# Proteins in laser-microdissected white matter from post-mortem human brains without neurological disease (rows 1–368 of 2576)

Cerebral white matter was cut by laser capture microdissection from formalin-fixed, paraffin-embedded autopsy brain sections of people with no known neurological disease. It served as the normal reference for multiple sclerosis lesions. White matter consists mainly of myelinated axons together with oligodendrocytes and astrocytes.

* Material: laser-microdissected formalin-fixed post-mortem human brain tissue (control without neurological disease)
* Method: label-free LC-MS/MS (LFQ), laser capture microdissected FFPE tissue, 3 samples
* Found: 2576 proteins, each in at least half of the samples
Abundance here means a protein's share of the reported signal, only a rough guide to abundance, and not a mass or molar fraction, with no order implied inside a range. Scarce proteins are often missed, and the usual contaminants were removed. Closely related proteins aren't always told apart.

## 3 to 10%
gene_name,description
ACTG1,"Actin, cytoplasmic 2"
MBP,Myelin basic protein
PLP1,Myelin proteolipid protein
TUBA1A,Tubulin alpha-1A chain

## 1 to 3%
symbol,description
BCAN,Brevican core protein
CNP,"2',3'-cyclic-nucleotide 3'-phosphodiesterase"
DPYSL2,Dihydropyrimidinase-related protein 2
GAPDH,Glyceraldehyde-3-phosphate dehydrogenase
GFAP,Glial fibrillary acidic protein
H2AC14/H2AC12/H2AJ/…,Histone H2A type 1-J
H2BC11/H2BC21/H2BC3,Histone H2B type 1-J
HBA1,Hemoglobin subunit alpha
HBB,Hemoglobin subunit beta
MOG,Myelin-oligodendrocyte glycoprotein
NEFM,Neurofilament medium polypeptide
TUBB2A,Tubulin beta-2A chain
TUBB4B,Tubulin beta-4B chain

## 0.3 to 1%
gene,description
ACTBL2,Beta-actin-like protein 2
ALDOA,Fructose-bisphosphate aldolase A
ATP1A3,Sodium/potassium-transporting ATPase subunit alpha-3
ATP1B1,Sodium/potassium-transporting ATPase subunit beta-1
CKB,Creatine kinase B-type
CLDN11,Claudin-11
CRYAB,Alpha-crystallin B chain
DPYSL5,Dihydropyrimidinase-related protein 5
EEF1A1P5/EEF1A1,Putative elongation factor 1-alpha-like 3
ENO1,Alpha-enolase
FTH1,Ferritin heavy chain
GNAO1,Guanine nucleotide-binding protein G(o) subunit alpha
H3-3A/H3C15/H3-4/…,Histone H3.3
H4C1,Histone H4
HAPLN2,Hyaluronan and proteoglycan link protein 2
HSP90AA1,Heat shock protein HSP 90-alpha
HSPA8,Heat shock cognate 71 kDa protein
INA,Alpha-internexin
MYH10,Myosin-10
NEFL,Neurofilament light polypeptide
PEBP1,Phosphatidylethanolamine-binding protein 1
PKM,Pyruvate kinase PKM
PPIA,Peptidyl-prolyl cis-trans isomerase A
PRDX1,Peroxiredoxin-1
QDPR,Dihydropteridine reductase
SIRT2,NAD-dependent protein deacetylase sirtuin-2
SPTBN2,"Spectrin beta chain, non-erythrocytic 2"
TPPP,Tubulin polymerization-promoting protein
TUBA1B,Tubulin alpha-1B chain
TUBA4A,Tubulin alpha-4A chain
TUBB3,Tubulin beta-3 chain
TUBB4A,Tubulin beta-4A chain
UBB/UBC/UBA52/…,Polyubiquitin-B
UCHL1,Ubiquitin carboxyl-terminal hydrolase isozyme L1
VCAN,Versican core protein
YWHAZ,14-3-3 protein zeta/delta

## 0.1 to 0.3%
gene,name
ACTC1/ACTG2/ACTA1/…,"Actin, alpha cardiac muscle 1"
ALB,Albumin
ALDOC,Fructose-bisphosphate aldolase C
AQP4,Aquaporin-4
ARHGDIA,Rho GDP-dissociation inhibitor 1
ATP1A1,Sodium/potassium-transporting ATPase subunit alpha-1
ATP5F1A,"ATP synthase F(1) complex subunit alpha, mitochondrial"
ATP5F1B,"ATP synthase F(1) complex subunit beta, mitochondrial"
CA2,Carbonic anhydrase 2
CALM3/CALM2/CALM1,Calmodulin-3
CAMK2A,Calcium/calmodulin-dependent protein kinase type II subunit alpha
CBR1,Carbonyl reductase [NADPH] 1
CBR3,Carbonyl reductase [NADPH] 3
CD9,CD9 antigen
CFL1,Cofilin-1
CNDP2,Cytosolic non-specific dipeptidase
CNTN1,Contactin-1
CRMP1,Dihydropyrimidinase-related protein 1
CRYM,Ketimine reductase mu-crystallin
CSE1L,Exportin-2
DBI,Acyl-CoA-binding protein
DDAH1,"N(G),N(G)-dimethylarginine dimethylaminohydrolase 1"
ENO2,Gamma-enolase
ENPP6,Glycerophosphocholine cholinephosphodiesterase ENPP6
FAM120C,Constitutive coactivator of PPAR-gamma-like protein 2
FSCN1,Fascin
FTL,Ferritin light chain
GDI1,Rab GDP dissociation inhibitor alpha
GNB1,Guanine nucleotide-binding protein G(I)/G(S)/G(T) subunit beta-1
GNG7,Guanine nucleotide-binding protein G(I)/G(S)/G(O) subunit gamma-7
GOT1,"Aspartate aminotransferase, cytoplasmic"
GSN,Gelsolin
GYS1,"Glycogen [starch] synthase, muscle"
H1-0,Histone H1.0
H1-2,Histone H1.2
H1-4,Histone H1.4
HINT1,Adenosine 5'-monophosphoramidase HINT1
HSPA2,Heat shock-related 70 kDa protein 2
HSPA6,Heat shock 70 kDa protein 6
IGSF8,Immunoglobulin superfamily member 8
INPP1,Inositol polyphosphate 1-phosphatase
KIF5A,Kinesin heavy chain isoform 5A
LDHA,L-lactate dehydrogenase A chain
LDHB,L-lactate dehydrogenase B chain
MAG,Myelin-associated glycoprotein
MAP1B,Microtubule-associated protein 1B
MDH1,"Malate dehydrogenase, cytoplasmic"
MIF,Macrophage migration inhibitory factor
MOBP,Myelin-associated oligodendrocyte basic protein
NCAM1,Neural cell adhesion molecule 1
NCAN,Neurocan core protein
NCOR1,Nuclear receptor corepressor 1
NEFH,Neurofilament heavy polypeptide
NFASC,Neurofascin
OMG,Oligodendrocyte-myelin glycoprotein
PARK7,Parkinson disease protein 7
PFN2,Profilin-2
PGAM1,Phosphoglycerate mutase 1
PGK1,Phosphoglycerate kinase 1
PHGDH,D-3-phosphoglycerate dehydrogenase
PLLP,Plasmolipin
PMP2,Myelin P2 protein
POTEE/POTEF,POTE ankyrin domain family member E
PRDX2,Peroxiredoxin-2
PRDX6,Peroxiredoxin-6
PSMD14,26S proteasome non-ATPase regulatory subunit 14
RAB6B,Ras-related protein Rab-6B
RAC1,Ras-related C3 botulinum toxin substrate 1
RAP1A,Ras-related protein Rap-1A
RHOG,Rho-related GTP-binding protein RhoG
ROCK2,Rho-associated protein kinase 2
RPS25,Small ribosomal subunit protein eS25
SEPTIN7,Septin-7
SEPTIN8,Septin-8
SLC25A6,ADP/ATP translocase 3
SNAP25,Synaptosomal-associated protein 25
SOD1,Superoxide dismutase [Cu-Zn]
SPTAN1,"Spectrin alpha chain, non-erythrocytic 1"
SPTBN1,"Spectrin beta chain, non-erythrocytic 1"
STMN1,Stathmin
STXBP1,Syntaxin-binding protein 1
THY1,Thy-1 membrane glycoprotein
TKT,Transketolase
TPI1,Triosephosphate isomerase
TUBB,Tubulin beta chain
TUBB8/TUBB8B,Tubulin beta-8 chain
ULK3,Serine/threonine-protein kinase ULK3
YKT6,Synaptobrevin homolog YKT6
YWHAE,14-3-3 protein epsilon
YWHAG,14-3-3 protein gamma
YWHAH,14-3-3 protein eta

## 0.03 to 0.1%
symbol,protein
AARS1,"Alanine--tRNA ligase, cytoplasmic"
ACO2,"Aconitate hydratase, mitochondrial"
ACTR1A,Alpha-centractin
ACYP2,Acylphosphatase-2
ADD1,Alpha-adducin
ADH5,Alcohol dehydrogenase class-3
AHCYL1,S-adenosylhomocysteine hydrolase-like protein 1
AHNAK2,Protein AHNAK2
AKR1A1,Aldo-keto reductase family 1 member A1
AKR1B1,Aldo-keto reductase family 1 member B1
ALDH2,"Aldehyde dehydrogenase, mitochondrial"
ALDH6A1,"Methylmalonate-semialdehyde/malonate-semialdehyde dehydrogenase [acylating], mitochondrial"
ALDH7A1,Alpha-aminoadipic semialdehyde dehydrogenase
ALDH9A1,4-trimethylaminobutyraldehyde dehydrogenase
ANLN,Anillin
ANXA5,Annexin A5
ANXA6,Annexin A6
AP2B1,AP-2 complex subunit beta
AP2M1,AP-2 complex subunit mu
APOD,Apolipoprotein D
APOE,Apolipoprotein E
AQP1,Aquaporin-1
ARF1/ARF3,ADP-ribosylation factor 1
ARPC4,Actin-related protein 2/3 complex subunit 4
ATP1A2,Sodium/potassium-transporting ATPase subunit alpha-2
ATP1B2,Sodium/potassium-transporting ATPase subunit beta-2
ATP5F1D,"ATP synthase F(1) complex subunit delta, mitochondrial"
ATP5PO,"ATP synthase peripheral stalk subunit OSCP, mitochondrial"
ATP6V1A,V-type proton ATPase catalytic subunit A
ATP6V1B2,"V-type proton ATPase subunit B, brain isoform"
BASP1,Brain acid soluble protein 1
BCAS1,Breast carcinoma-amplified sequence 1
BIN1,Myc box-dependent-interacting protein 1
C3,Complement C3
CADM4,Cell adhesion molecule 4
CCT3,T-complex protein 1 subunit gamma
CCT4,T-complex protein 1 subunit delta
CCT8,T-complex protein 1 subunit theta
CD44,CD44 antigen
CD47,Leukocyte surface antigen CD47
CDC42,Cell division control protein 42 homolog
CFL2,Cofilin-2
CKMT1A,"Creatine kinase U-type, mitochondrial"
CLIC4,Chloride intracellular channel protein 4
CLTC,Clathrin heavy chain 1
CNTNAP1,Contactin-associated protein 1
COX4I1,"Cytochrome c oxidase subunit 4 isoform 1, mitochondrial"
COX5A,"Cytochrome c oxidase subunit 5A, mitochondrial"
COX5B,"Cytochrome c oxidase subunit 5B, mitochondrial"
COX6C,Cytochrome c oxidase subunit 6C
CRYL1,Lambda-crystallin homolog
CS,"Citrate synthase, mitochondrial"
CSRP1,Cysteine and glycine-rich protein 1
CSTB,Cystatin-B
CTNNB1,Catenin beta-1
CTSD,Cathepsin D
DBN1,Drebrin
DNAJC11,DnaJ homolog subfamily C member 11
DNM1,Dynamin-1
DPYSL3,Dihydropyrimidinase-related protein 3
DPYSL4,Dihydropyrimidinase-related protein 4
DSTN,Destrin
DYNC1H1,Cytoplasmic dynein 1 heavy chain 1
DYNLL2,"Dynein light chain 2, cytoplasmic"
EIF4A2,Eukaryotic initiation factor 4A-II
ENDOD1,Endonuclease domain-containing 1 protein
EPB41L2,Band 4.1-like protein 2
EPB41L3,Band 4.1-like protein 3
ERMN,Ermin
EXOC6B,Exocyst complex component 6B
FABP5,Fatty acid-binding protein 5
FBXO2,F-box only protein 2
FGF12,Fibroblast growth factor 12
GDI2,Rab GDP dissociation inhibitor beta
GLIPR2,Golgi-associated plant pathogenesis-related protein 1
GLTP,Glycolipid transfer protein
GLUD1,"Glutamate dehydrogenase 1, mitochondrial"
GMFB,Glia maturation factor beta
GNAI1,Guanine nucleotide-binding protein G(i) subunit alpha-1
GNAI2,Guanine nucleotide-binding protein G(i) subunit alpha-2
GNAQ,Guanine nucleotide-binding protein G(q) subunit alpha
GNAS,Guanine nucleotide-binding protein G(s) subunit alpha isoforms XLas
GNB2,Guanine nucleotide-binding protein G(I)/G(S)/G(T) subunit beta-2
GNG12,Guanine nucleotide-binding protein G(I)/G(S)/G(O) subunit gamma-12
GOT2,"Aspartate aminotransferase, mitochondrial"
GPD1,"Glycerol-3-phosphate dehydrogenase [NAD(+)], cytoplasmic"
GPI,Glucose-6-phosphate isomerase
GPM6A,Neuronal membrane glycoprotein M6-a
GRHPR,Glyoxylate reductase/hydroxypyruvate reductase
GSTM3,Glutathione S-transferase Mu 3
GSTO1,Glutathione S-transferase omega-1
GSTP1,Glutathione S-transferase P
H2AC6/H2AC25/H2AC4,Histone H2A type 1-C
H2AX,Histone H2AX
H2AZ2/H2AZ1,Histone H2A.V
H2BC12L/H2BC4/H2BC12/…,Histone H2B type F-S
HBD,Hemoglobin subunit delta
HEPACAM,Hepatic and glial cell adhesion molecule
HK1,Hexokinase-1
HNRNPA2B1,Heterogeneous nuclear ribonucleoproteins A2/B1
HPCA,Neuron-specific calcium-binding protein hippocalcin
HSP90AB1,Heat shock protein HSP 90-beta
HSPA12A,Heat shock 70 kDa protein 12A
HSPA1B/HSPA1A,Heat shock 70 kDa protein 1B
HSPA4,Heat shock 70 kDa protein 4
HSPA9,"Stress-70 protein, mitochondrial"
HSPB1,Heat shock protein beta-1
HSPD1,"60 kDa heat shock protein, mitochondrial"
HSPE1,"10 kDa heat shock protein, mitochondrial"
IDH2,"Isocitrate dehydrogenase [NADP], mitochondrial"
IMPA1,Inositol monophosphatase 1
ITGA2,Integrin alpha-2
JAM3,Junctional adhesion molecule C
LANCL1,Glutathione S-transferase LANCL1
LGALS1,Galectin-1
LMNA,Prelamin-A/C
LRRC7,Leucine-rich repeat-containing protein 7
MAOB,Amine oxidase [flavin-containing] B
MAP1A,Microtubule-associated protein 1A
MAP1LC3A,Microtubule-associated protein 1 light chain 3 alpha
MAP1LC3B/MAP1LC3B2,Microtubule-associated protein 1 light chain 3 beta
MAP2K1,Dual specificity mitogen-activated protein kinase kinase 1
MAP6,Microtubule-associated protein 6
MAPK1,Mitogen-activated protein kinase 1
MAPK3,Mitogen-activated protein kinase 3
MAPT,Microtubule-associated protein tau
MDH2,"Malate dehydrogenase, mitochondrial"
MSN,Moesin
MT-CO2,Cytochrome c oxidase subunit 2
MYL6,Myosin light polypeptide 6
MYO1D,Unconventional myosin-Id
NCL,Nucleolin
NDRG2,Protein NDRG2
NDUFAF2,NADH dehydrogenase [ubiquinone] 1 alpha subcomplex assembly factor 2
NHERF1,Na(+)/H(+) exchange regulatory cofactor NHE-RF1
NIPSNAP2,Protein NipSnap homolog 2
NME2/NME2P1,Nucleoside diphosphate kinase B
NPEPPS,Puromycin-sensitive aminopeptidase
NRGN,Neurogranin
NSF,Vesicle-fusing ATPase
OPALIN,Opalin
OTUB1,Ubiquitin thioesterase OTUB1
PACSIN1,Protein kinase C and casein kinase substrate in neurons protein 1
PADI2,Protein-arginine deiminase type-2
PAK1,Serine/threonine-protein kinase PAK 1
PCMT1,Protein-L-isoaspartate(D-aspartate) O-methyltransferase
PEA15,Astrocytic phosphoprotein PEA-15
PFKM,"ATP-dependent 6-phosphofructokinase, muscle type"
PFKP,"ATP-dependent 6-phosphofructokinase, platelet type"
PGAP1,GPI inositol-deacylase
PGLS,6-phosphogluconolactonase
PIP4K2A,Phosphatidylinositol 5-phosphate 4-kinase type-2 alpha
PLEC,Plectin
PLEKHB1,Pleckstrin homology domain-containing family B member 1
PLIN3,Perilipin-3
PLS3,Plastin-3
PLXNB2,Plexin-B2
POTEKP,Putative beta-actin-like protein 3
PPP2R1A,Serine/threonine-protein phosphatase 2A 65 kDa regulatory subunit A alpha isoform
PPP3CA,Protein phosphatase 3 catalytic subunit alpha
PRDX3,"Thioredoxin-dependent peroxide reductase, mitochondrial"
PRDX5,"Peroxiredoxin-5, mitochondrial"
PRKCG,Protein kinase C gamma type
PSAP,Prosaposin
PSAT1,Phosphoserine aminotransferase
PSMD1,26S proteasome non-ATPase regulatory subunit 1
PTGDS,Prostaglandin-H2 D-isomerase
PTPRZ1,Receptor-type tyrosine-protein phosphatase zeta
PYGB,"Glycogen phosphorylase, brain form"
RAB10,Ras-related protein Rab-10
RAB1A,Ras-related protein Rab-1A
RAB5C,Ras-related protein Rab-5C
RAB6A,Ras-related protein Rab-6A
RALA,Ras-related protein Ral-A
RHOA,Transforming protein RhoA
RHOB,Rho-related GTP-binding protein RhoB
RNH1,Ribonuclease inhibitor
RTN4,Reticulon-4
RUFY3,Protein RUFY3
S100A13,Protein S100-A13
S100A6,Protein S100-A6
S100B,Protein S100-B
SCRN1,Secernin-1
SELENBP1,Methanethiol oxidase
SEPTIN11,Septin-11
SEPTIN2,Septin-2
SEPTIN4,Septin-4
SEPTIN5,Septin-5
SEPTIN9,Septin-9
SIRPA,Tyrosine-protein phosphatase non-receptor type substrate 1
SLC1A3/SLC1A6,Excitatory amino acid transporter 1
SLC25A3,Solute carrier family 25 member 3
SLC44A1,Choline transporter-like protein 1
SNCB,Beta-synuclein
SRGAP3,SLIT-ROBO Rho GTPase-activating protein 3
SRI,Sorcin
ST13/ST13P4,Hsc70-interacting protein
STMN2,Stathmin-2
STX1A,Syntaxin-1A
STX1B,Syntaxin-1B
SYN1,Synapsin-1
TAGLN3,Transgelin-3
TALDO1,Transaldolase
TF,Serotransferrin
TMSB4X,Thymosin beta-4
TNC,Tenascin
TNR,Tenascin-R
TPM4,Tropomyosin alpha-4 chain
TPPP3,Tubulin polymerization-promoting protein family member 3
TUBB2B,Tubulin beta-2B chain
UBA1,Ubiquitin-like modifier-activating enzyme 1
UBE2N/UBE2NL,Ubiquitin-conjugating enzyme E2 N
UNC13D,Protein unc-13 homolog D
UQCRFS1/UQCRFS1P1,"Cytochrome b-c1 complex subunit Rieske, mitochondrial"
VAT1,Synaptic vesicle membrane protein VAT-1 homolog
VCP,Transitional endoplasmic reticulum ATPase
VDAC1,Non-selective voltage-gated ion channel VDAC1
VDAC2,Non-selective voltage-gated ion channel VDAC2
VIM,Vimentin
VSNL1,Visinin-like protein 1
WDR1,WD repeat-containing protein 1
WDR37,WD repeat-containing protein 37
YWHAB,14-3-3 protein beta/alpha
YWHAQ,14-3-3 protein theta

Myelin basic protein is the most abundant protein, and proteolipid protein, CNP, MOG and claudin-11 are also high, as expected for tissue rich in myelin. GFAP and alpha-crystallin B come from astrocytes and glia, and neurofilaments and alpha-internexin come from axons. Hemoglobin reflects blood retained in the post-mortem tissue.